Bos taurus LOX (Protein-lysine 6-oxidase)

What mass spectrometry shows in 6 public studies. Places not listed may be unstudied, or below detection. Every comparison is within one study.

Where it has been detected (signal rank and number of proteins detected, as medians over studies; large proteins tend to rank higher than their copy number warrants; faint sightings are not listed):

* long bone	no. 53 of 90 (1 study)
* myoblasts	no. 2100 of 4800 (1 study)

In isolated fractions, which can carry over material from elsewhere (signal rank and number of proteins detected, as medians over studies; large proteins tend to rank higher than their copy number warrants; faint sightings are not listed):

* bone, guanidine HCl extract	no. 38 of 620 (1 study)
* ovarian medulla, decellularized extracellular matrix	no. 72 of 2200 (1 study)
* bone, hydroxylamine extract	no. 44 of 410 (1 study)
* ovarian cortex, decellularized extracellular matrix	no. 95 of 1900 (1 study)
* endometrium, decellularized extracellular matrix	no. 120 of 1900 (1 study)
* blood serum, filter-retained particles	no. 120 of 1100 (1 study)
* bone, hydroxylamine extract of residue	no. 62 of 290 (1 study)
* oviduct, decellularized extracellular matrix	no. 260 of 2500 (1 study)

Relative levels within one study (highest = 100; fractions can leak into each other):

* ovarian cortex decellularized extracellular matrix 100, ovarian medulla decellularized extracellular matrix 100, endometrium decellularized extracellular matrix 54, oviduct decellularized extracellular matrix 18

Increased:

* dexamethasone vs none, both with cytokines, in culture medium of knee articular cartilage explants from 1-2-week-old calves: 4.7-fold (n=3)
* dexamethasone vs none, both with injury plus cytokines, in culture medium of knee articular cartilage explants from 1-2-week-old calves: 4.1-fold (n=3)
* conventional differentiation medium vs undifferentiated myoblasts in myoblast medium, in primary bovine myoblast lines derived from skeletal muscle and expanded in culture: 1.4-fold (n=2)

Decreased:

* TNFα/IL-6/sIL-6R cytokines vs untreated, in culture medium of knee articular cartilage explants from 1-2-week-old calves: 5.5-fold (n=3)
* injury plus cytokines vs untreated, in culture medium of knee articular cartilage explants from 1-2-week-old calves: 3.5-fold (n=3)

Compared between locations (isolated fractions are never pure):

* endometrium vs oviduct, in Bos taurus decellularized extracellular matrix: 2.3-fold higher (n=10)